## BET12 (Bet1-like SNARE 1-2) in Arabidopsis thaliana

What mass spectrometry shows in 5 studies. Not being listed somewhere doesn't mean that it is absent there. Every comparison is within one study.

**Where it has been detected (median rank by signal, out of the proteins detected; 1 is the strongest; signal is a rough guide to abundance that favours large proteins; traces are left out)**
- whole plant  #3000 of 10000 (1 study)
- cell suspension culture  #2900 of 4800 (1 study)
- seedling  #3400 of 5400 (2 studies, 3200 to 3600)

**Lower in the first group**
- seeds of Arabidopsis thaliana accession Col-0 | imbibed (48 h) vs after-ripened seeds, monosomal fraction | 3.2× (n=3)
- seeds of Arabidopsis thaliana accession Cvi-0 | imbibed (48 h) vs after-ripened seeds, monosomal fraction | 3.4× (n=3)